**Proteins in depleted blood plasma from women with fibromyalgia and healthy women**

Blood plasma was collected from adult women with fibromyalgia, a chronic disorder of widespread pain and fatigue, and from age- and environment-matched healthy women. The most abundant plasma proteins were removed on an immunodepletion column before the remaining proteins were digested and measured by label-free mass spectrometry. Both groups are pooled here to show what the depleted plasma contains overall.

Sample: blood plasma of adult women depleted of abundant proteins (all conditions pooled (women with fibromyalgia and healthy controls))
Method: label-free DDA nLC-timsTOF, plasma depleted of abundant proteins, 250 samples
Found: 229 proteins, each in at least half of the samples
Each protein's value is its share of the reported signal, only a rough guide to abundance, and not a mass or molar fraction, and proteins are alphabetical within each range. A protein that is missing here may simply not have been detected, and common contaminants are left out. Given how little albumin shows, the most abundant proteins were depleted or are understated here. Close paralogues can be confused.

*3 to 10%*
Gene	Description
ALB	Albumin
APOA1	Apolipoprotein A-I
APOB	Apolipoprotein B-100
C3	Complement C3
CFB	Complement factor B
HPX	Hemopexin
SERPINA3	Alpha-1-antichymotrypsin
SERPING1	Plasma protease C1 inhibitor

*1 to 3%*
Gene name	Protein
AGT	Angiotensinogen
APOA2	Apolipoprotein A-II
CP	Ceruloplasmin
F2	Prothrombin
GC	Vitamin D-binding protein
ITIH1	Inter-alpha-trypsin inhibitor heavy chain H1
ITIH2	Inter-alpha-trypsin inhibitor heavy chain H2
ITIH3	Inter-alpha-trypsin inhibitor heavy chain H3
ITIH4	Inter-alpha-trypsin inhibitor heavy chain H4
SERPINA1	Alpha-1-antitrypsin
SERPINC1	Antithrombin-III
SERPIND1	Heparin cofactor 2

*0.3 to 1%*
Gene	Protein name
A1BG	Alpha-1B-glycoprotein
ACTB	Actin, cytoplasmic 1
AFM	Afamin
AHSG	Alpha-2-HS-glycoprotein
AMBP	Protein AMBP
APCS	Serum amyloid P-component
APOA4	Apolipoprotein A-IV
APOC1	Apolipoprotein C-I
APOC3	Apolipoprotein C-III
APOE	Apolipoprotein E
C1QC	Complement C1q subcomponent subunit C
C2	Complement C2
C4B	Complement C4-B
C4BPA	C4b-binding protein alpha chain
C5	Complement C5
C8B	Complement component C8 beta chain
C9	Complement component C9
CA2	Carbonic anhydrase 2
CLU	Clusterin
CPN2	Carboxypeptidase N subunit 2
F5	Coagulation factor V
FN1	Fibronectin
GAPDH	Glyceraldehyde-3-phosphate dehydrogenase
GSN	Gelsolin
HBA1	Hemoglobin subunit alpha
HBB	Hemoglobin subunit beta
KNG1	Kininogen-1
PGLYRP2	N-acetylmuramoyl-L-alanine amidase
PLG	Plasminogen
PON1	Serum paraoxonase/arylesterase 1
PRG4	Proteoglycan 4
SAA4	Serum amyloid A-4 protein
SERPINA6	Corticosteroid-binding globulin
SERPINF1	Pigment epithelium-derived factor
SERPINF2	Alpha-2-antiplasmin
TFRC	Transferrin receptor protein 1
VCL	Vinculin
VTN	Vitronectin

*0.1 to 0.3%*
Gene name	Protein
A2M	Alpha-2-macroglobulin
APOC2	Apolipoprotein C-II
APOD	Apolipoprotein D
AZGP1	Zinc-alpha-2-glycoprotein
C1QB	Complement C1q subcomponent subunit B
C1S	Complement C1s subcomponent
C6	Complement component C6
C7	Complement component C7
C8A	Complement component C8 alpha chain
C8G	Complement component C8 gamma chain
CFH	Complement factor H
CFI	Complement factor I
CNDP1	Beta-Ala-His dipeptidase
CPN1	Carboxypeptidase N catalytic chain
CTSA	Lysosomal protective protein
DSP	Desmoplakin
EEF2	Elongation factor 2
FGG	Fibrinogen gamma chain
FLNA	Filamin-A
H2BC21	Histone H2B type 2-E
HP	Haptoglobin
HRG	Histidine-rich glycoprotein
HSP90AA1	Heat shock protein HSP 90-alpha
IGFALS	Insulin-like growth factor-binding protein complex acid labile subunit
IGHG1	Immunoglobulin heavy constant gamma 1
ITGB3	Integrin beta-3
KLKB1	Plasma kallikrein
LDHA	L-lactate dehydrogenase A chain
PROS1	Vitamin K-dependent protein S
PZP	Pregnancy zone protein
RBP4	Retinol-binding protein 4
RPS3	Small ribosomal subunit protein uS3
SERPINA10	Protein Z-dependent protease inhibitor
SERPINA4	Kallistatin
SERPINA7	Thyroxine-binding globulin
SLC4A1	Band 3 anion transport protein
STOM	Stomatin
SULT2B1	Sulfotransferase 2B1
THBS1	Thrombospondin-1
VWF	von Willebrand factor

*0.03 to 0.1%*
Gene	Description
A2ML1	Alpha-2-macroglobulin-like protein 1
ACTA1	Actin, alpha skeletal muscle
ACTBL2	Beta-actin-like protein 2
ALDH1A3	Retinaldehyde dehydrogenase 3
ANXA2	Annexin A2
APOC4	Apolipoprotein C-IV
APOH	Beta-2-glycoprotein 1
APOL1	Apolipoprotein L1
APOM	Apolipoprotein M
ARPC4	Actin-related protein 2/3 complex subunit 4
ATP2A3	Sarcoplasmic/endoplasmic reticulum calcium ATPase 3
BCHE	Cholinesterase
C1R	Complement C1r subcomponent
C4A	Complement C4-A
CA1	Carbonic anhydrase 1
CPB2	Carboxypeptidase B2
DBH	Dopamine beta-hydroxylase
F13A1	Coagulation factor XIII A chain
FCN3	Ficolin-3
FGA	Fibrinogen alpha chain
FGB	Fibrinogen beta chain
GPI	Glucose-6-phosphate isomerase
GPLD1	Phosphatidylinositol-glycan-specific phospholipase D
GPX3	Glutathione peroxidase 3
H4C1	Histone H4
HBG2	Hemoglobin subunit gamma-2
HSPA8	Heat shock cognate 71 kDa protein
IGHA1	Immunoglobulin heavy constant alpha 1
IGHM	Immunoglobulin heavy constant mu
IGKC	Immunoglobulin kappa constant
IGLC3	Immunoglobulin lambda constant 3
IMPA2	Inositol monophosphatase 2
ITGA2B	Integrin alpha-IIb
LPA	Apolipoprotein(a)
LRG1	Leucine-rich alpha-2-glycoprotein
LUM	Lumican
MYH9	Myosin-9
NCCRP1	F-box only protein 50
PARVB	Beta-parvin
PFKP	ATP-dependent 6-phosphofructokinase, platelet type
PKM	Pyruvate kinase PKM
PLTP	Phospholipid transfer protein
PNP	Purine nucleoside phosphorylase
POF1B	Protein POF1B
PPBP	Platelet basic protein
PSMA7	Proteasome subunit alpha type-7
S100A9	Protein S100-A9
SERPINA5	Plasma serine protease inhibitor
TF	Serotransferrin
TLN1	Talin-1
YWHAH	14-3-3 protein eta

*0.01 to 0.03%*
Gene	Protein name
AHNAK	Neuroblast differentiation-associated protein AHNAK
ALDOA	Fructose-bisphosphate aldolase A
APMAP	Adipocyte plasma membrane-associated protein
APOF	Apolipoprotein F
ATP5F1A	ATP synthase F(1) complex subunit alpha, mitochondrial
BTD	Biotinidase
C1QA	Complement C1q subcomponent subunit A
CAT	Catalase
CD14	Monocyte differentiation antigen CD14
CKMT2	Creatine kinase S-type, mitochondrial
EPB42	Protein 4.2
F10	Coagulation factor X
F12	Coagulation factor XII
F9	Coagulation factor IX
FBLN1	Fibulin-1
FERMT3	Fermitin family homolog 3
GP1BA	Platelet glycoprotein Ib alpha chain
GP1BB	Platelet glycoprotein Ib beta chain
GP9	Platelet glycoprotein IX
IGHG2	Immunoglobulin heavy constant gamma 2
ILK	Scaffold protein ILK
LBP	Lipopolysaccharide-binding protein
LCAT	Phosphatidylcholine-sterol acyltransferase
LGALS3BP	Galectin-3-binding protein
PCYOX1	Prenylcysteine oxidase 1
PFN1	Profilin-1
PGD	6-phosphogluconate dehydrogenase, decarboxylating
PLEC	Plectin
PYGM	Glycogen phosphorylase, muscle form
RAP1B	Ras-related protein Rap-1b
SLC2A1	Solute carrier family 2, facilitated glucose transporter member 1
SLC2A3	Solute carrier family 2, facilitated glucose transporter member 3
TMED10	Transmembrane emp24 domain-containing protein 10
VCP	Transitional endoplasmic reticulum ATPase

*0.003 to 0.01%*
Gene name	Protein
ACTN1	Alpha-actinin-1
ANK1	Ankyrin-1
ARF1	ADP-ribosylation factor 1
ARG1	Arginase-1
ARPC2	Actin-related protein 2/3 complex subunit 2
ATP5F1B	ATP synthase F(1) complex subunit beta, mitochondrial
CANX	Calnexin
CLEC3B	Tetranectin
CRABP2	Cellular retinoic acid-binding protein 2
ENO1	Alpha-enolase
FETUB	Fetuin-B
FSCN1	Fascin
GAPDHS	Glyceraldehyde-3-phosphate dehydrogenase, testis-specific
GLUL	Glutamine synthetase
GNAI2	Guanine nucleotide-binding protein G(i) subunit alpha-2
HABP2	Factor VII-activating protease
HBD	Hemoglobin subunit delta
HGFAC	Hepatocyte growth factor activator serine protease
HLA-A	HLA class I histocompatibility antigen, A alpha chain
HSP90B1	Endoplasmin
HSPA5	Endoplasmic reticulum chaperone BiP
IGHV3-7	Immunoglobulin heavy variable 3-7
LDHB	L-lactate dehydrogenase B chain
MAN1A1	Mannosyl-oligosaccharide 1,2-alpha-mannosidase IA
MYH14	Myosin-14
RACK1	Small ribosomal subunit protein RACK1
RPS9	Small ribosomal subunit protein uS4
RTN4	Reticulon-4
S100A8	Protein S100-A8
SHBG	Sex hormone-binding globulin
TYMP	Thymidine phosphorylase
YWHAZ	14-3-3 protein zeta/delta
ZG16B	Pancreatic adenocarcinoma up-regulated factor

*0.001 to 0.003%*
Symbol	Protein name
ATP2A1	Sarcoplasmic/endoplasmic reticulum calcium ATPase 1
ATRN	Attractin
BLVRB	Flavin reductase (NADPH)
ENO3	Beta-enolase
GP5	Platelet glycoprotein V
GSTP1	Glutathione S-transferase P
IGHG3	Immunoglobulin heavy constant gamma 3
IGKV3-20	Immunoglobulin kappa variable 3-20
LCP1	Plastin-2
MST1	Hepatocyte growth factor-like protein
PPIB	Peptidyl-prolyl cis-trans isomerase B
VDAC1	Non-selective voltage-gated ion channel VDAC1
VDAC2	Non-selective voltage-gated ion channel VDAC2

Values are each protein's share of the total measured intensity, not absolute concentrations. The top of the list is dominated by lipoprotein components (apolipoproteins A-I and B-100), complement C3 and factor B, and protease inhibitors such as alpha-1-antichymotrypsin, C1 inhibitor and the inter-alpha-trypsin inhibitor heavy chains, as expected for plasma. Albumin and apolipoprotein A-I are among the targets of the depletion column, so their levels reflect what escaped removal and understate their true plasma abundance. Hemoglobin chains and band 3 come from red blood cells and vary with hemolysis during sample handling.